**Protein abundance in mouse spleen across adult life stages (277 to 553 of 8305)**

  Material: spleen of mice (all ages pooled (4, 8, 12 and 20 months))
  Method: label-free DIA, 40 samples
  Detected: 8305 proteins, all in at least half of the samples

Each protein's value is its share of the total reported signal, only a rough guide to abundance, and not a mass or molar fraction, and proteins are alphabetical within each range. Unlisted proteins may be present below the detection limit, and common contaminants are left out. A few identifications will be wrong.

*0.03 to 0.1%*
  Costars family protein ABRACL (Abracl) [Q4KML4]
  Aconitate hydratase, mitochondrial (Aco2) [Q99KI0]
  Tartrate-resistant acid phosphatase type 5 (Acp5) [Q05117]
  Actin, aortic smooth muscle (Acta2/Actg2) [P62737]
  Alpha-actinin-4 (Actn4) [P57780]
  Annexin A1 (Anxa1) [P10107]
  Annexin A2 (Anxa2) [P07356]
  Aquaporin-1 (Aqp1) [Q02013]
  ADP-ribosylation factor 2 (Arf2) [Q8BSL7]
  Actin-related protein 2/3 complex subunit 1B (Arpc1b) [Q9WV32]
  Acid ceramidase (Asah1) [Q9WV54]
  Bifunctional purine biosynthesis protein ATIC (Atic) [Q9CWJ9]
  ATP synthase F(1) complex subunit delta, mitochondrial (Atp5f1d) [Q9D3D9]
  ATP synthase peripheral stalk subunit d, mitochondrial (Atp5pd) [Q9DCX2]
  ATP synthase peripheral stalk subunit OSCP, mitochondrial (Atp5po) [Q9DB20]
  T-complex protein 1 subunit gamma (Cct3) [P80318]
  T-complex protein 1 subunit eta (Cct7) [P80313]
  T-complex protein 1 subunit theta (Cct8) [P42932]
  Macrosialin (Cd68) [P31996]
  UMP-CMP kinase (Cmpk1) [Q9DBP5]
  Cytosolic non-specific dipeptidase (Cndp2) [Q9D1A2]
  Calponin-2 (Cnn2) [Q08093]
  Cochlin (Coch) [Q62507]
  Coronin-1B (Coro1b) [Q9WUM3]
  Cytochrome c oxidase subunit 5B, mitochondrial (Cox5b) [P19536]
  Citrate synthase, mitochondrial (Cs) [Q9CZU6]
  Cysteine and glycine-rich protein 1 (Csrp1) [P97315]
  Dipeptidyl peptidase 1 (Ctsc) [P97821]
  Cathepsin S (Ctss) [O70370]
  Cytochrome c, somatic (Cycs) [P62897]
  CYFIP-related Rac1 interactor B (Cyrib) [Q921M7]
  Probable ATP-dependent RNA helicase DDX5 (Ddx5) [Q61656]
  Eosinophil cationic protein 2 (Ear2) [P97425]
  Elongation factor 1-beta (Eef1b) [O70251]
  S-formylglutathione hydrolase (Esd) [Q9R0P3]
  RNA-binding protein EWS (Ewsr1) [Q61545]
  Ezrin (Ezr) [P26040]
  Fatty acid-binding protein 5 (Fabp5) [Q05816]
  Fibrinogen beta chain (Fgb) [Q8K0E8]
  Peptidyl-prolyl cis-trans isomerase FKBP1A (Fkbp1a) [P26883]
  Peptidyl-prolyl cis-trans isomerase FKBP2 (Fkbp2) [P45878]
  Glutamate dehydrogenase 1, mitochondrial (Glud1) [P26443]
  Guanine nucleotide-binding protein G(I)/G(S)/G(T) subunit beta-2 (Gnb2) [P62880]
  Progranulin (Grn) [P28798]
  Gelsolin (Gsn) [P13020]
  Glutathione S-transferase Mu 2 (Gstm2) [P15626]
  Histone H1.5 (H1-5) [P43276]
  H-2 class I histocompatibility antigen, K-B alpha chain (H2-K1) [P01901]
  Heme oxygenase 1 (Hmox1) [P14901]
  Heterogeneous nuclear ribonucleoprotein A0 (Hnrnpa0) [Q9CX86]
  Heterogeneous nuclear ribonucleoprotein H (Hnrnph1) [O35737]
  Heterogeneous nuclear ribonucleoprotein L (Hnrnpl) [Q8R081]
  Heterochromatin protein 1-binding protein 3 (Hp1bp3) [Q3TEA8]
  Stress-70 protein, mitochondrial (Hspa9) [P38647]
  Gamma-interferon-inducible lysosomal thiol reductase (Ifi30) [Q9ESY9]
  GTP-binding protein (Ifi47) [Q61635]
  Immunoglobulin heavy constant gamma 2C (Ighg2c) [A0A0A6YY53]
  Immunoglobulin kappa constant (Igkc) [P01837]
  Ras GTPase-activating-like protein IQGAP1 (Iqgap1) [Q9JKF1]
  Far upstream element-binding protein 2 (Khsrp) [Q3U0V1]
  LIM and SH3 domain protein 1 (Lasp1) [Q61792]
  Delta(14)-sterol reductase LBR (Lbr) [Q3U9G9]
  Neutrophil gelatinase-associated lipocalin (Lcn2) [P11672]
  Leukotriene A-4 hydrolase (Lta4h) [P24527]
  Lactotransferrin (Ltf) [P08071]
  Myristoylated alanine-rich C-kinase substrate (Marcks) [P26645]
  Nascent polypeptide-associated complex subunit alpha, muscle-specific form (Naca) [P70670]
  Cytochrome c oxidase subunit NDUFA4 (Ndufa4) [Q62425]
  Nucleoside diphosphate kinase B (Nme2) [Q01768]
  Proliferation-associated protein 2G4 (Pa2g4) [P50580]
  Polyadenylate-binding protein 1 (Pabpc1) [P29341]
  6-phosphogluconolactonase (Pgls) [Q9CQ60]
  Phospholipase B-like 1 (Plbd1) [Q8VCI0]
  5'-3' exonuclease PLD4 (Pld4) [Q8BG07]
  Pleckstrin (Plek) [Q9JHK5]
  Serine/threonine-protein phosphatase 2A catalytic subunit alpha isoform (Ppp2ca) [P63330]
  Serine/threonine-protein phosphatase 2A 65 kDa regulatory subunit A alpha isoform (Ppp2r1a) [Q76MZ3]
  Thioredoxin-dependent peroxide reductase, mitochondrial (Prdx3) [P20108]
  Pre-mRNA-processing factor 19 (Prpf19) [Q99KP6]
  Ribose-phosphate pyrophosphokinase 2 (Prps2) [Q9CS42]
  Proteasome subunit alpha type-4 (Psma4) [Q9R1P0]
  Proteasome subunit alpha type-6 (Psma6) [Q9QUM9]
  Polypyrimidine tract-binding protein 1 (Ptbp1) [P17225]
  Polypyrimidine tract-binding protein 3 (Ptbp3) [Q8BHD7]
  Tyrosine-protein phosphatase non-receptor type 6 (Ptpn6) [P29351]
  Ras-related protein Rab-11B (Rab11b) [P46638]
  Ras-related protein Rab-1B (Rab1b) [Q9D1G1]
  Histone-binding protein RBBP7 (Rbbp7) [Q60973]
  RNA-binding protein 3 (Rbm3) [O89086]
  RNA-binding motif protein, X chromosome (Rbmx) [Q9WV02]
  Large ribosomal subunit protein uL16 (Rpl10) [Q6ZWV3]
  Large ribosomal subunit protein eL15 (Rpl15) [Q9CZM2]
  Large ribosomal subunit protein uL22 (Rpl17) [Q9CPR4]
  Large ribosomal subunit protein eL21 (Rpl21) [O09167]
  Large ribosomal subunit protein uL23 (Rpl23a) [P62751]
  Large ribosomal subunit protein eL24 (Rpl24) [Q8BP67]
  Large ribosomal subunit protein uL24 (Rpl26) [P61255]
  Large ribosomal subunit protein eL28 (Rpl28) [P41105]
  Large ribosomal subunit protein eL34 (Rpl34) [Q9D1R9]
  Large ribosomal subunit protein uL29 (Rpl35) [Q6ZWV7]
  Large ribosomal subunit protein eL36 (Rpl36) [P47964]
  Large ribosomal subunit protein eL42 (Rpl36a) [P83882]
  Large ribosomal subunit protein uL18 (Rpl5) [P47962]
  Large ribosomal subunit protein uL2 (Rpl8) [P62918]
  Large ribosomal subunit protein uL6 (Rpl9) [P51410]
  Large ribosomal subunit protein uL10 (Rplp0) [P14869]
  Small ribosomal subunit protein eS10 (Rps10) [P63325]
  Small ribosomal subunit protein uS17 (Rps11) [P62281]
  Small ribosomal subunit protein eS19 (Rps19) [Q9CZX8]
  Reticulon-4 (Rtn4) [Q99P72]
  Protein S100-A4 (S100a4) [P07091]
  Methanethiol oxidase (Selenbp1) [P17563]
  Alpha-1-antitrypsin 1-5 (Serpina1e) [Q00898]
  Serine protease inhibitor A3K (Serpina3k) [P07759]
  Serpin B6 (Serpinb6) [Q60854]
  Protein SET (Set) [Q9EQU5]
  Adapter Sh3bgrl (Sh3bgrl) [Q9JJU8]
  Small nuclear ribonucleoprotein-associated protein B (Snrpb/Snrpn) [P27048]
  Small nuclear ribonucleoprotein Sm D3 (Snrpd3) [P62320]
  Small nuclear ribonucleoprotein G (Snrpg) [P62309]
  Sorting nexin-2 (Snx2) [Q9CWK8]
  Serine/arginine-rich splicing factor 1 (Srsf1) [Q6PDM2]
  Serine/arginine-rich splicing factor 7 (Srsf7) [Q8BL97]
  Signal transducer and activator of transcription 1 (Stat1) [P42225]
  Stress-induced-phosphoprotein 1 (Stip1) [Q60864]
  Activated RNA polymerase II transcriptional coactivator p15 (Sub1) [P11031]
  TAR DNA-binding protein 43 (Tardbp) [Q921F2]
  Tubulin beta-2B chain (Tubb2b) [Q9CWF2]
  SUMO-conjugating enzyme UBC9 (Ube2i) [P63280]
  Ubiquitin-conjugating enzyme E2 N (Ube2n) [P61089]
  Ubiquitin-conjugating enzyme E2 variant 2 (Ube2v2) [Q9D2M8]
  Cytochrome b-c1 complex subunit 1, mitochondrial (Uqcrc1) [Q9CZ13]
  Vasodilator-stimulated phosphoprotein (Vasp) [P70460]
  Synaptic vesicle membrane protein VAT-1 homolog (Vat1) [Q62465]
  Vinculin (Vcl) [Q64727]
  Non-selective voltage-gated ion channel VDAC3 (Vdac3) [Q60931]
  14-3-3 protein beta/alpha (Ywhab) [Q9CQV8]
  14-3-3 protein gamma (Ywhag) [P61982]
  14-3-3 protein eta (Ywhah) [P68510]

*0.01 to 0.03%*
  Long-chain specific acyl-CoA dehydrogenase, mitochondrial (Acadl) [P51174]
  Medium-chain acyl-CoA ligase ACSF2, mitochondrial (Acsf2) [Q8VCW8]
  Aldo-keto reductase family 1 member A1 (Akr1a1) [Q9JII6]
  DNA repair nuclease/redox regulator APEX1 (Apex1) [P28352]
  Adenine phosphoribosyltransferase (Aprt) [P08030]
  PRA1 family protein 3 (Arl6ip5) [Q8R5J9]
  Sodium/potassium-transporting ATPase subunit alpha-1 (Atp1a1) [Q8VDN2]
  Sodium/potassium-transporting ATPase subunit beta-3 (Atp1b3) [P97370]
  ATP synthase F(1) complex subunit gamma, mitochondrial (Atp5f1c) [Q91VR2]
  ATP synthase F(0) complex subunit g, mitochondrial (Atp5mg) [Q9CPQ8]
  ATP synthase peripheral stalk subunit b, mitochondrial (Atp5pb) [Q9CQQ7]
  V-type proton ATPase catalytic subunit A (Atp6v1a) [P50516]
  Catalase (Cat) [P24270]
  T-complex protein 1 subunit beta (Cct2) [P80314]
  T-complex protein 1 subunit delta (Cct4) [P80315]
  T-complex protein 1 subunit epsilon (Cct5) [P80316]
  CD44 antigen (Cd44) [P15379]
  H-2 class II histocompatibility antigen gamma chain (Cd74) [P04441]
  Cytochrome c oxidase subunit 6C (Cox6c) [Q9CPQ1]
  Cytochrome c oxidase subunit 7A2, mitochondrial (Cox7a2) [P48771]
  Tyrosine-protein kinase CSK (Csk) [P41241]
  Cytochrome c1, heme protein, mitochondrial (Cyc1) [Q9D0M3]
  DAZ-associated protein 1 (Dazap1) [Q9JII5]
  Acyl-CoA-binding protein (Dbi) [P31786]
  Drebrin-like protein (Dbnl) [Q62418]
  Dolichyl-diphosphooligosaccharide--protein glycosyltransferase 48 kDa subunit (Ddost) [O54734]
  D-dopachrome decarboxylase (Ddt) [O35215]
  Protein DEK (Dek) [Q7TNV0]
  Dynamin-2 (Dnm2) [P39054]
  Dihydropyrimidinase-related protein 2 (Dpysl2) [O08553]
  Dynein light chain 1, cytoplasmic (Dynll1) [P63168]
  Eosinophil cationic protein 1 (Ear1) [P97426]
  Elongation factor 1-delta (Eef1d) [P57776]
  EH domain-containing protein 1 (Ehd1) [Q9WVK4]
  Eukaryotic translation initiation factor 3 subunit A (Eif3a) [P23116]
  ELAV-like protein 1 (Elavl1) [P70372]
  Electron transfer flavoprotein subunit alpha, mitochondrial (Etfa) [Q99LC5]
  Electron transfer flavoprotein subunit beta (Etfb) [Q9DCW4]
  Glucose-6-phosphate 1-dehydrogenase X (G6pdx) [Q00612]
  Guanine nucleotide-binding protein G(I)/G(S)/G(T) subunit beta-1 (Gnb1) [P62874]
  Phospholipid hydroperoxide glutathione peroxidase GPX4 (Gpx4) [O70325]
  Glutathione S-transferase Mu 1 (Gstm1) [P10649]
  Glutathione S-transferase omega-1 (Gsto1) [O09131]
  Histone H2A.Z (H2az1/H2az2) [P0C0S6]
  Trifunctional enzyme subunit beta, mitochondrial (Hadhb) [Q99JY0]
  Hematopoietic lineage cell-specific protein (Hcls1) [P49710]
  Histone deacetylase 1 (Hdac1) [O09106]
  Beta-hexosaminidase subunit alpha (Hexa) [P29416]
  Beta-hexosaminidase subunit beta (Hexb) [P20060]
  Heterogeneous nuclear ribonucleoprotein U-like protein 2 (Hnrnpul2) [Q00PI9]
  Hemopexin (Hpx) [Q91X72]
  Heat shock 70 kDa protein 4 (Hspa4) [Q61316]
  Hypoxia up-regulated protein 1 (Hyou1) [Q9JKR6]
  Immunoglobulin heavy constant alpha (Igha) [A0A075B6A3]
  Immunoglobulin kappa variable 5-39 (Igkv5-39) [A0A075B5M7]
  Inositol monophosphatase 1 (Impa1) [O55023]
  Ubiquitin-like protein ISG15 (Isg15) [Q64339]
  Integrin alpha-IIb (Itga2b) [Q9QUM0]
  Integrin beta-1 (Itgb1) [P09055]
  Integrin beta-2 (Itgb2) [P11835]
  Importin subunit beta-1 (Kpnb1) [P70168]
  LIM domain and actin-binding protein 1 (Lima1) [Q9ERG0]
  LIM and senescent cell antigen-like-containing domain protein 1 (Lims1) [Q99JW4]
  Lamin-B2 (Lmnb2) [P21619]
  Tyrosine-protein kinase Lyn (Lyn) [P25911]
  Mesencephalic astrocyte-derived neurotrophic factor (Manf) [Q9CXI5]
  Mitogen-activated protein kinase 1 (Mapk1) [P63085]
  B-lymphocyte antigen CD20 (Ms4a1) [P19437]
  Alpha-N-acetylgalactosaminidase (Naga) [Q9QWR8]
  N-acetylneuraminate-9-phosphate synthase (Nans) [Q99J77]
  Nucleosome assembly protein 1-like 1 (Nap1l1) [P28656]
  Nucleosome assembly protein 1-like 4 (Nap1l4) [Q78ZA7]
  Proliferating cell nuclear antigen (Pcna) [P17918]
  PDZ and LIM domain protein 1 (Pdlim1) [O70400]
  Prohibitin-2 (Phb2) [O35129]
  5'-3' exonuclease PLD3 (Pld3) [O35405]
  Plasminogen (Plg) [P20918]
  Serine/threonine-protein phosphatase PP1-alpha catalytic subunit (Ppp1ca) [P62137]
  Glucosidase 2 subunit beta (Prkcsh) [O08795]
  Pre-mRNA-processing factor 6 (Prpf6) [Q91YR7]
  Proteasome subunit alpha type-2 (Psma2) [P49722]
  Proteasome subunit alpha type-3 (Psma3) [O70435]
  Proteasome subunit alpha type-5 (Psma5) [Q9Z2U1]
  Proteasome subunit alpha type-7 (Psma7) [Q9Z2U0]
  Proteasome subunit beta type-2 (Psmb2) [Q9R1P3]
  Proteasome subunit beta type-4 (Psmb4) [P99026]
  Proteasome subunit beta type-8 (Psmb8) [P28063]
  26S proteasome regulatory subunit 8 (Psmc5) [P62196]
  Proteasome activator complex subunit 2 (Psme2) [P97372]
  Prothymosin alpha (Ptma) [P26350]
  Serine/threonine-protein phosphatase 2A activator (Ptpa) [P58389]
  Protein tyrosine phosphatase receptor type C-associated protein (Ptprcap) [Q64697]
  Glycogen phosphorylase, brain form (Pygb) [Q8CI94]
  Pregnancy zone protein (Pzp) [Q61838]
  Ras-related protein Rab-14 (Rab14) [Q91V41]
  Ras-related protein Rab-5C (Rab5c) [P35278]
  Ras-related protein Rab-7a (Rab7a) [P51150]
  Protein RCC2 (Rcc2) [Q8BK67]
  Ribonuclease inhibitor (Rnh1) [Q91VI7]
  Large ribosomal subunit protein eL38 (Rpl38) [Q9JJI8]
  Dolichyl-diphosphooligosaccharide--protein glycosyltransferase subunit 1 (Rpn1) [Q91YQ5]
  Small ribosomal subunit protein eS17 (Rps17) [P63276]
  Small ribosomal subunit protein uS12 (Rps23) [P62267]
  Small ribosomal subunit protein uS14 (Rps29) [P62274]
  Ras suppressor protein 1 (Rsu1) [Q01730]
  Reticulon-3 (Rtn3) [Q9ES97]
  Succinate dehydrogenase [ubiquinone] iron-sulfur subunit, mitochondrial (Sdhb) [Q9CQA3]
  Septin-11 (Septin11) [Q8C1B7]
  Septin-7 (Septin7) [O55131]
  Splicing factor 3B subunit 3 (Sf3b3) [Q921M3]
  Superkiller complex protein 8 (Skic8) [Q9ERF3]
  ADP/ATP translocase 1 (Slc25a4) [P48962]
  Small nuclear ribonucleoprotein Sm D2 (Snrpd2) [P62317]
  NHP2-like protein 1 (Snu13) [Q9D0T1]
  Sorbin and SH3 domain-containing protein 2 (Sorbs2) [Q3UTJ2]
  Serine/arginine-rich splicing factor 2 (Srsf2) [Q62093]
  Lupus La protein homolog (Ssb) [P32067]
  Translocon-associated protein subunit alpha (Ssr1) [Q9CY50]
  Translocon-associated protein subunit delta (Ssr4) [Q62186]
  Succinate--CoA ligase [ADP/GDP-forming] subunit alpha, mitochondrial (Suclg1) [Q9WUM5]
  Heterogeneous nuclear ribonucleoprotein Q (Syncrip) [Q7TMK9]
  Tapasin (Tapbp) [Q9R233]
  T-complex protein 1 subunit alpha (Tcp1) [P11983]
  Protein-glutamine gamma-glutamyltransferase 2 (Tgm2) [P21981]
  Translation machinery-associated protein 7 (Tma7) [Q8K003]
  Tripeptidyl-peptidase 1 (Tpp1) [O89023]
  Transformer-2 protein homolog beta (Tra2b) [P62996]
  Trem-like transcript 1 protein (Treml1) [Q8K558]
  Transthyretin (Ttr) [P07309]
  Tubulin beta-1 chain (Tubb1) [A2AQ07]
  Elongation factor Tu, mitochondrial (Tufm) [Q8BFR5]
  Splicing factor U2AF 35 kDa subunit (U2af1) [Q9D883]
  Ubiquitin-conjugating enzyme E2 D3 (Ube2d3) [P61079]
  Cytochrome b-c1 complex subunit 2, mitochondrial (Uqcrc2) [Q9DB77]
  Ubiquitin carboxyl-terminal hydrolase 5 (Usp5) [P56399]
  Non-selective voltage-gated ion channel VDAC1 (Vdac1) [Q60932]
  Vesicle transport through interaction with t-SNAREs homolog 1B (Vti1b) [O88384]
  Y-box-binding protein 1 (Ybx1) [P62960]